# PLK1 – Serine/threonine-protein kinase PLK in Gallus gallus

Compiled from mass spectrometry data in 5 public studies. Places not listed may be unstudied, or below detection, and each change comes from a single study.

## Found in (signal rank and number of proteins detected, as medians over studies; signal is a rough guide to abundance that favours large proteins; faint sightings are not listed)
- bursa of Fabricius (Gallus gallus with Reticuloendotheliosis virus); #1400 of 5600 (1 study)
- DT40 cells; #1400 of 5100 (2 studies, 310 to 2500)
- midbrain; #1900 of 5800 (1 study)
- chondrogenic micromass culture; #2900 of 5900 (1 study)

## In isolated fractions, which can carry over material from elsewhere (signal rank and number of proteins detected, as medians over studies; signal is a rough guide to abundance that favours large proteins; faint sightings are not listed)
- DT40 cells, chromatin; #300 of 4200 (1 study)

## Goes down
- day 15 vs day 1 of chondrogenic culture — chondrogenic micromass cultures from chicken embryonic limb bud chondroprogenitor cells — quantified only in Day 1 (n=3)
- day 6 vs day 1 of chondrogenic culture — chondrogenic micromass cultures from chicken embryonic limb bud chondroprogenitor cells — 5.7-fold (n=3)